CSNK2A2, casein kinase 2, alpha prime polypeptide in Equus caballus [A0A5F5PNM4]

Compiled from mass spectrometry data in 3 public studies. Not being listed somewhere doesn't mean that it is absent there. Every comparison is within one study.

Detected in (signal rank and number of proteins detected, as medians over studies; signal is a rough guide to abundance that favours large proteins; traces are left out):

  left ventricle: #1600 of 3600 (2 studies, 970 to 2200)
  left atrium: #1800 of 3800 (2 studies, 1200 to 2500)
  right atrium: #1900 of 3900 (2 studies, 1100 to 2600)
  myofibroblasts: #1800 of 3200 (1 study)
  right ventricle: #2600 of 4600 (1 study)